# CHLRE_16g684750v5 (NADP-dependent oxidoreductase domain-containing protein), Chlamydomonas reinhardtii

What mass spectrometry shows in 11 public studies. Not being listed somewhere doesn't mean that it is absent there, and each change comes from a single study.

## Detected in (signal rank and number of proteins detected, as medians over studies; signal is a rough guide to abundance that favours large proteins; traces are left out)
- cultured cells — no. 1600 of 3000 (11 studies, middle half 1400 to 2100)

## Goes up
- very low CO2 (24 h) vs high CO2, in wild type [Chlamydomonas reinhardtii CC-4349 cells grown photoautotrophically]: 1.9x (n=6)
- very low CO2 (24 h) vs high CO2, in CP12 deletion mutant [Chlamydomonas reinhardtii CC-4349 cells grown photoautotrophically]: 1.9x (n=6)